**Tb927.6.4440, RNA-binding protein 42 (RNA-binding motif protein 42), Trypanosoma brucei**

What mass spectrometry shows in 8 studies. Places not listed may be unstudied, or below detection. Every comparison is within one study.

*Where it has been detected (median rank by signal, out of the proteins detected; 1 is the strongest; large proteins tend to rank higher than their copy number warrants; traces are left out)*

* cultured cells  #310 of 3700 (4 studies, 280 to 600)
* bloodstream form  #380 of 3900 (1 study)

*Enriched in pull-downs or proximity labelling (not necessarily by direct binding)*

* streptavidin pull-downs of biotinylated proteins from Trypanosoma brucei bloodstream-form cells | PABP1-TurboID pull-down vs untagged wild-type control | quantified only in PABP1 bait (n=3)
* anti-GFP pull-downs from procyclic-form Trypanosoma brucei brucei cells | eYFP-MVP1 pull-down vs untagged parental control, Triton X-100 low salt | 2x (n=3)
* anti-GFP pull-downs from cryomilled Trypanosoma brucei cells | TbVPS23 pull-down vs untagged control pull-down | 4.1x (n=2)